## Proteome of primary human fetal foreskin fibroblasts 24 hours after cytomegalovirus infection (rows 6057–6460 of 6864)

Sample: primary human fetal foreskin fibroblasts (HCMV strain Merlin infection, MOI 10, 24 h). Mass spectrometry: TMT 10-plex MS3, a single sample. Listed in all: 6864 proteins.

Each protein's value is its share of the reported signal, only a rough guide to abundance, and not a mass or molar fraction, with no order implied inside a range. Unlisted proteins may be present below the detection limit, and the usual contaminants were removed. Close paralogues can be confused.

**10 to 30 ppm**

| symbol | accession |
| --- | --- |
| AKAP11 | Q9UKA4 |
| ALAS1 | P13196 |
| ANAPC16 | Q96DE5 |
| ANAPC2 | Q9UJX6 |
| ARL5B | Q96KC2 |
| ATG4B | Q9Y4P1 |
| ATP13A3 | Q9H7F0 |
| ATXN3 | P54252 |
| AVL9 | Q8NBF6 |
| BABAM2 | Q9NXR7 |
| BRAF | P15056 |
| BTN2A1 | Q7KYR7 |
| C5orf24 | Q7Z6I8 |
| CA13 | Q8N1Q1 |
| CASP6 | P55212 |
| CCN3 | P48745 |
| CDC42EP1 | Q00587 |
| CDC42EP3 | Q9UKI2 |
| CENPM | Q9NSP4 |
| CENPU | Q71F23 |
| CEP135 | Q66GS9 |
| CEP76 | Q8TAP6 |
| CHIC2 | Q9UKJ5 |
| CKAP2L | Q8IYA6 |
| CLN8 | Q9UBY8 |
| CMPK2 | Q5EBM0 |
| CNNM2 | Q9H8M5 |
| CNNM3 | Q8NE01 |
| CNOT11 | Q9UKZ1 |
| CREB5 | Q02930 |
| CRYL1 | Q9Y2S2 |
| CYBRD1 | Q53TN4 |
| DCAF11 | Q8TEB1 |
| DERL1 | Q9BUN8 |
| DNAJB5 | O75953 |
| DTNBP1 | Q96EV8 |
| ECHDC3 | Q96DC8 |
| ERMP1 | Q7Z2K6 |
| EXOSC4 | Q9NPD3 |
| FCF1 | Q9Y324 |
| FSTL3 | O95633 |
| GAS6 | Q14393 |
| GFPT2 | O94808 |
| GIGYF1 | O75420 |
| GPAM | Q9HCL2 |
| GTF3C6 | Q969F1 |
| HPS6 | Q86YV9 |
| HSPB6 | O14558 |
| HYPK | Q9NX55 |
| IDS | P22304 |
| IFT122 | Q9HBG6 |
| IFT74 | Q96LB3 |
| IFT81 | Q8WYA0 |
| IL16 | Q14005 |
| IRAK4 | Q9NWZ3 |
| IVNS1ABP | Q9Y6Y0 |
| KCTD5 | Q9NXV2 |
| LIN52 | Q52LA3 |
| LMO4 | P61968 |
| MAP3K3 | Q99759 |
| MAP3K4 | Q9Y6R4 |
| MCOLN1 | Q9GZU1 |
| MDK | P21741 |
| MED11 | Q9P086 |
| MED13 | Q9UHV7 |
| MRM2 | Q9UI43 |
| MRPS14 | O60783 |
| MTRF1 | O75570 |
| N4BP1 | O75113 |
| NCOA4 | Q13772 |
| NCOA7 | Q8NI08 |
| NEURL4 | Q96JN8 |
| NGRN | Q9NPE2 |
| NIPSNAP3B | Q9BS92 |
| NKAP | Q8N5F7 |
| OCC1 | Q8TAD7 |
| OTUD6B | Q8N6M0 |
| PAXX | Q9BUH6 |
| PCIF1 | Q9H4Z3 |
| PER1 | O15534 |
| PHF20 | Q9BVI0 |
| PHKA1 | P46020 |
| PIR | O00625 |
| PPIP5K2 | O43314 |
| PPP1R13B | Q96KQ4 |
| PPP1R2 | P41236 |
| PTDSS2 | Q9BVG9 |
| PUS7L | Q9H0K6 |
| PYROXD1 | Q8WU10 |
| RABL6 | Q3YEC7 |
| RBBP9 | O75884 |
| RBCK1 | Q9BYM8 |
| RILPL1 | Q5EBL4 |
| RNASEH2C | Q8TDP1 |
| RNF7 | Q9UBF6 |
| RUSC1 | Q9BVN2 |
| RWDD4 | Q6NW29 |
| SCARB1 | Q8WTV0 |
| SCD | O00767 |
| SCML2 | Q9UQR0 |
| SEMA3A | Q14563 |
| SEMA3B | Q13214 |
| SERPINF1 | P36955 |
| SEZ6L2 | Q6UXD5 |
| SGTB | Q96EQ0 |
| SIPA1 | Q96FS4 |
| SLC16A7 | O60669 |
| SLC25A40 | Q8TBP6 |
| SLC25A44 | Q96H78 |
| SLC31A1 | O15431 |
| SMG7 | Q92540 |
| SMURF2 | Q9HAU4 |
| SORT1 | Q99523 |
| SRR | Q9GZT4 |
| SRXN1 | Q9BYN0 |
| ST6GAL1 | P15907 |
| STARD10 | Q9Y365 |
| STARD3 | Q14849 |
| SUPT20H | Q8NEM7 |
| SZRD1 | Q7Z422 |
| TADA1 | Q96BN2 |
| TCTN3 | Q6NUS6 |
| TIMM10B | Q9Y5J6 |
| TMEM223 | A0PJW6 |
| TNFRSF10B | O14763 |
| TRAFD1 | O14545 |
| TRIM47 | Q96LD4 |
| TUT4 | Q5TAX3 |
| UBP1 | Q9NZI7 |
| ULBP3 | Q9BZM4 |
| UNC119B | A6NIH7 |
| UQCC2 | Q9BRT2 |
| VAMP2 | P63027 |
| VAMP5 | O95183 |
| VAV2 | P52735 |
| VPS37C | A5D8V6 |
| VWA1 | Q6PCB0 |
| WDR35 | Q9P2L0 |
| WDR76 | Q9H967 |
| XIAP | P98170 |
| YIPF1 | Q9Y548 |
| YJU2B | P13994 |
| ZBTB17 | Q13105 |
| ZFYVE19 | Q96K21 |
| ZNF740 | Q8NDX6 |
| ZNRD2 | O60232 |

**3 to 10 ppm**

| symbol | accession | matched species |
| --- | --- | --- |
| ABCB6 | Q9NP58 | Homo sapiens |
| ABL1 | P00519 | Homo sapiens |
| ACD | Q96AP0 | Homo sapiens |
| ACTR5 | Q9H9F9 | Homo sapiens |
| ACYP1 | P07311 | Homo sapiens |
| ADAT1 | Q9BUB4 | Homo sapiens |
| ADO | Q96SZ5 | Homo sapiens |
| AGGF1 | Q8N302 | Homo sapiens |
| AKAP10 | O43572 | Homo sapiens |
| ALDH16A1 | Q8IZ83 | Homo sapiens |
| AMDHD2 | Q9Y303 | Homo sapiens |
| ANKRD10 | Q9NXR5 | Homo sapiens |
| ANKRD13D | Q6ZTN6 | Homo sapiens |
| ANKRD52 | Q8NB46 | Homo sapiens |
| AP1AR | Q63HQ0 | Homo sapiens |
| ARHGAP22 | Q7Z5H3 | Homo sapiens |
| ARHGAP23 | Q9P227 | Homo sapiens |
| ARHGEF10 | O15013 | Homo sapiens |
| ARPIN | Q7Z6K5 | Homo sapiens |
| ASH1L | Q9NR48 | Homo sapiens |
| B4GALT7 | Q9UBV7 | Homo sapiens |
| BAG1 | Q99933 | Homo sapiens |
| BAHD1 | Q8TBE0 | Homo sapiens |
| BBS2 | Q9BXC9 | Homo sapiens |
| BCAR1 | P56945 | Homo sapiens |
| BCL6 | P41182 | Homo sapiens |
| BLZF1 | Q9H2G9 | Homo sapiens |
| BRPF1 | P55201 | Homo sapiens |
| C6orf47 | O95873 | Homo sapiens |
| C8orf33 | Q9H7E9 | Homo sapiens |
| CAMK1D | Q8IU85 | Homo sapiens |
| CASP8 | Q14790 | Homo sapiens |
| CCDC32 | Q9BV29 | Homo sapiens |
| CCDC71 | Q8IV32 | Homo sapiens |
| CCNA2 | P20248 | Homo sapiens |
| CD40 | P25942 | Homo sapiens |
| CD81 | P60033 | Homo sapiens |
| CDC42SE1 | Q9NRR8 | Homo sapiens |
| CEBPG | P53567 | Homo sapiens |
| CETN3 | O15182 | Homo sapiens |
| CHCHD7 | Q9BUK0 | Homo sapiens |
| CHST3 | Q7LGC8 | Homo sapiens |
| CLEC11A | Q9Y240 | Homo sapiens |
| CLNS1A | P54105 | Homo sapiens |
| COL2A1 | P02458 | Homo sapiens |
| COPRS | Q9NQ92 | Homo sapiens |
| COQ7 | Q99807 | Homo sapiens |
| CPNE7 | Q9UBL6 | Homo sapiens |
| CPT1C | Q8TCG5 | Homo sapiens |
| CPZ | Q66K79 | Homo sapiens |
| CSGALNACT2 | Q8N6G5 | Homo sapiens |
| CTDNEP1 | O95476 | Homo sapiens |
| CXorf38 | Q8TB03 | Homo sapiens |
| CYBA | P13498 | Homo sapiens |
| CYGB | Q8WWM9 | Homo sapiens |
| DCAF10 | Q5QP82 | Homo sapiens |
| DCAF4 | Q8WV16 | Homo sapiens |
| DCBLD1 | Q8N8Z6 | Homo sapiens |
| DCTN6 | O00399 | Homo sapiens |
| DDX11 | Q96FC9 | Homo sapiens |
| DENND2B | P78524 | Homo sapiens |
| DENND3 | A2RUS2 | Homo sapiens |
| DGKE | P52429 | Homo sapiens |
| DGKZ | Q13574 | Homo sapiens |
| DLGAP5 | Q15398 | Homo sapiens |
| DNAH11 | Q96DT5 | Homo sapiens |
| DNAJA4 | Q8WW22 | Homo sapiens |
| DSN1 | Q9H410 | Homo sapiens |
| DSTYK | Q6XUX3 | Homo sapiens |
| DTD1 | Q8TEA8 | Homo sapiens |
| DTNB | O60941 | Homo sapiens |
| DYNC2I1 | Q8WVS4 | Homo sapiens |
| EAPP | Q56P03 | Homo sapiens |
| EFEMP2 | O95967 | Homo sapiens |
| EIF4EBP1 | Q13541 | Homo sapiens |
| EPHA5 | P54756 | Homo sapiens |
| EPHB3 | P54753 | Homo sapiens |
| EXT1 | Q16394 | Homo sapiens |
| F2R | P25116 | Homo sapiens |
| FAM107B | Q9H098 | Homo sapiens |
| FAM133A | Q8N9E0 | Homo sapiens |
| FAM185A | Q8N0U4 | Homo sapiens |
| FBLN5 | Q9UBX5 | Homo sapiens |
| FBXO3 | Q9UK99 | Homo sapiens |
| FERRY3 | Q9NQ89 | Homo sapiens |
| FKBP1A | P62942 | Homo sapiens |
| FKTN | O75072 | Homo sapiens |
| FOXJ2 | Q9P0K8 | Homo sapiens |
| FRS2 | Q8WU20 | Homo sapiens |
| FZD1 | Q9UP38 | Homo sapiens |
| GCSH | P23434 | Homo sapiens |
| GET4 | Q7L5D6 | Homo sapiens |
| GPR176 | Q14439 | Homo sapiens |
| GTF2H5 | Q6ZYL4 | Homo sapiens |
| HDAC6 | Q9UBN7 | Homo sapiens |
| HMGXB4 | Q9UGU5 | Homo sapiens |
| HOMEZ | Q8IX15 | Homo sapiens |
| ICE2 | Q659A1 | Homo sapiens |
| IL1RN | P18510 | Homo sapiens |
| ING4 | Q9UNL4 | Homo sapiens |
| IQGAP3 | Q86VI3 | Homo sapiens |
| IRS2 | Q9Y4H2 | Homo sapiens |
| ISOC1 | Q96CN7 | Homo sapiens |
| JADE3 | Q92613 | Homo sapiens |
| JMY | Q8N9B5 | Homo sapiens |
| JOSD1 | Q15040 | Homo sapiens |
| JUN | P05412 | Homo sapiens |
| KANSL2 | Q9H9L4 | Homo sapiens |
| KAT6B | Q8WYB5 | Homo sapiens |
| KBTBD4 | Q9NVX7 | Homo sapiens |
| KCTD21 | Q4G0X4 | Homo sapiens |
| KGD4 | P82909 | Homo sapiens |
| KIF3A | Q9Y496 | Homo sapiens |
| KIF3B | O15066 | Homo sapiens |
| KIFC3 | Q9BVG8 | Homo sapiens |
| KLHL12 | Q53G59 | Homo sapiens |
| KLHL13 | Q9P2N7 | Homo sapiens |
| KNSTRN | Q9Y448 | Homo sapiens |
| KRAS | P01116 | Homo sapiens |
| KRIT1 | O00522 | Homo sapiens |
| LATS1 | O95835 | Homo sapiens |
| LIN37 | Q96GY3 | Homo sapiens |
| LPAR1 | Q92633 | Homo sapiens |
| LPIN2 | Q92539 | Homo sapiens |
| LSM1 | O15116 | Homo sapiens |
| LYRM2 | Q9NU23 | Homo sapiens |
| LYST | Q99698 | Homo sapiens |
| MADD | Q8WXG6 | Homo sapiens |
| MAGI3 | Q5TCQ9 | Homo sapiens |
| MALSU1 | Q96EH3 | Homo sapiens |
| MAP1LC3A | Q9H492 | Homo sapiens |
| MEX3D | Q86XN8 | Homo sapiens |
| MFSD10 | Q14728 | Homo sapiens |
| MGMT | P16455 | Homo sapiens |
| MID1 | O15344 | Homo sapiens |
| MINK1 | Q8N4C8 | Homo sapiens |
| MPP2 | Q14168 | Homo sapiens |
| MRFAP1 | Q9Y605 | Homo sapiens |
| MRGPRF | Q96AM1 | Homo sapiens |
| MRTFB | Q9ULH7 | Homo sapiens |
| MSMO1 | Q15800 | Homo sapiens |
| MT-ATP6 | P00846 | Homo sapiens |
| MTFR1 | Q15390 | Homo sapiens |
| MYADM | Q96S97 | Homo sapiens |
| NAA30 | Q147X3 | Homo sapiens |
| NAGPA | Q9UK23 | Homo sapiens |
| NANP | Q8TBE9 | Homo sapiens |
| NBEA | Q8NFP9 | Homo sapiens |
| NCAM1 | P13591 | Homo sapiens |
| NDE1 | Q9NXR1 | Homo sapiens |
| NDUFAF8 | A1L188 | Homo sapiens |
| NDUFB8 | O95169 | Homo sapiens |
| NET1 | Q7Z628 | Homo sapiens |
| NIN | Q8N4C6 | Homo sapiens |
| NMRAL1 | Q9HBL8 | Homo sapiens |
| NUDCD2 | Q8WVJ2 | Homo sapiens |
| NUDT4 | Q9NZJ9 | Homo sapiens |
| OSBPL1A | Q9BXW6 | Homo sapiens |
| OTUD3 | Q5T2D3 | Homo sapiens |
| OTULIN | Q96BN8 | Homo sapiens |
| PAAT | Q9H8K7 | Homo sapiens |
| PANK1 | Q8TE04 | Homo sapiens |
| PBX3 | P40426 | Homo sapiens |
| PCGF5 | Q86SE9 | Homo sapiens |
| PDE6D | O43924 | Homo sapiens |
| PDXP | Q96GD0 | Homo sapiens |
| PDZD11 | Q5EBL8 | Homo sapiens |
| PEX5 | P50542 | Homo sapiens |
| PIAS2 | O75928 | Homo sapiens |
| PIAS3 | Q9Y6X2 | Homo sapiens |
| PIGA | P37287 | Homo sapiens |
| PIGX | Q8TBF5 | Homo sapiens |
| PKN1 | Q16512 | Homo sapiens |
| PLEKHF2 | Q9H8W4 | Homo sapiens |
| PLEKHG3 | A1L390 | Homo sapiens |
| PLSCR3 | Q9NRY6 | Homo sapiens |
| PNMA2 | Q9UL42 | Homo sapiens |
| POLE2 | P56282 | Homo sapiens |
| POLR1H | Q9P1U0 | Homo sapiens |
| POMGNT2 | Q8NAT1 | Homo sapiens |
| PPOX | P50336 | Homo sapiens |
| PPP2R2D | Q66LE6 | Homo sapiens |
| PPP2R5B | Q15173 | Homo sapiens |
| PPP3CC | P48454 | Homo sapiens |
| PROCR | Q9UNN8 | Homo sapiens |
| PTPRS | Q13332 | Homo sapiens |
| PTS | Q03393 | Homo sapiens |
| QSER1 | Q2KHR3 | Homo sapiens |
| R3HDM1 | Q15032 | Homo sapiens |
| RAB20 | Q9NX57 | Homo sapiens |
| RASSF3 | Q86WH2 | Homo sapiens |
| RBMXL1 | Q96E39 | Homo sapiens |
| RETREG2 | Q8NC44 | Homo sapiens |
| RNF126 | Q9BV68 | Homo sapiens |
| RNF139 | Q8WU17 | Homo sapiens |
| RNF220 | Q5VTB9 | Homo sapiens |
| RNF5 | Q99942 | Homo sapiens |
| SAMD9 | Q5K651 | Homo sapiens |
| SCARF2 | Q96GP6 | Homo sapiens |
| SCRN2 | Q96FV2 | Homo sapiens |
| SFXN5 | Q8TD22 | Homo sapiens |
| SGF29 | Q96ES7 | Homo sapiens |
| SH2D4A | Q9H788 | Homo sapiens |
| SLC16A6 | O15403 | Homo sapiens |
| SLC1A4 | P43007 | Homo sapiens |
| SLC25A33 | Q9BSK2 | Homo sapiens |
| SMAP1 | Q8IYB5 | Homo sapiens |
| SNX17 | Q15036 | Homo sapiens |
| SOWAHC | Q53LP3 | Homo sapiens |
| SPAG5 | Q96R06 | Homo sapiens |
| SPNS1 | Q9H2V7 | Homo sapiens |
| SSH1 | Q8WYL5 | Homo sapiens |
| ST3GAL4 | Q11206 | Homo sapiens |
| STARD13 | Q9Y3M8 | Homo sapiens |
| STX17 | P56962 | Homo sapiens |
| TADA2A | O75478 | Homo sapiens |
| TANGO6 | Q9C0B7 | Homo sapiens |
| TCP11L1 | Q9NUJ3 | Homo sapiens |
| TECPR2 | O15040 | Homo sapiens |
| THTPA | Q9BU02 | Homo sapiens |
| THUMPD3 | Q9BV44 | Homo sapiens |
| TIFA | Q96CG3 | Homo sapiens |
| TMCC1 | O94876 | Homo sapiens |
| TMED8 | Q6PL24 | Homo sapiens |
| TMEM131L | A2VDJ0 | Homo sapiens |
| TMEM135 | Q86UB9 | Homo sapiens |
| TNFAIP8L3 | Q5GJ75 | Homo sapiens |
| TNFRSF10D | Q9UBN6 | Homo sapiens |
| TRAF6 | Q9Y4K3 | Homo sapiens |
| TRAPPC1 | Q9Y5R8 | Homo sapiens |
| TRMT10A | Q8TBZ6 | Homo sapiens |
| TRMT112 | Q9UI30 | Homo sapiens |
| TSEN54 | Q7Z6J9 | Homo sapiens |
| TUBB2A | Q13885 | Homo sapiens |
| TXNDC11 | Q6PKC3 | Homo sapiens |
| UBL7 | Q96S82 | Homo sapiens |
| UL136 | F5HF35 | Human cytomegalovirus |
| UL23 | F5HDM3 | Human cytomegalovirus |
| UPRT | Q96BW1 | Homo sapiens |
| USP25 | Q9UHP3 | Homo sapiens |
| VAMP3 | Q15836 | Homo sapiens |
| VEZF1 | Q14119 | Homo sapiens |
| VLDLR | P98155 | Homo sapiens |
| VPS37B | Q9H9H4 | Homo sapiens |
| VPS52 | Q8N1B4 | Homo sapiens |
| WDR81 | Q562E7 | Homo sapiens |
| ZBTB14 | O43829 | Homo sapiens |
| ZBTB2 | Q8N680 | Homo sapiens |
| ZBTB20 | Q9HC78 | Homo sapiens |
| ZFAND2B | Q8WV99 | Homo sapiens |
| ZFAND6 | Q6FIF0 | Homo sapiens |
| ZFP91 | Q96JP5 | Homo sapiens |
| ZMIZ2 | Q8NF64 | Homo sapiens |
| ZNF106 | Q9H2Y7 | Homo sapiens |
| ZNF24 | P17028 | Homo sapiens |
| ZNF407 | Q9C0G0 | Homo sapiens |
| ZNF417 | Q8TAU3 | Homo sapiens |
| ZNF644 | Q9H582 | Homo sapiens |